Vibrio parahaemolyticus lysS Lysine--tRNA ligase

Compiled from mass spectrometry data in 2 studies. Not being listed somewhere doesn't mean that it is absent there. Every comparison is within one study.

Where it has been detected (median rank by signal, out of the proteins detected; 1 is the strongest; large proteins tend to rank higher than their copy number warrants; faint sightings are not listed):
  cultured cells | no. 44 of 2200 (1 study)
  biofilm | no. 39 of 1600 (1 study)

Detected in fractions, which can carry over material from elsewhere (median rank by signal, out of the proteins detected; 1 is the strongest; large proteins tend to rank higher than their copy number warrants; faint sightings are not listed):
  cultured cells, culture medium | no. 220 of 790 (1 study)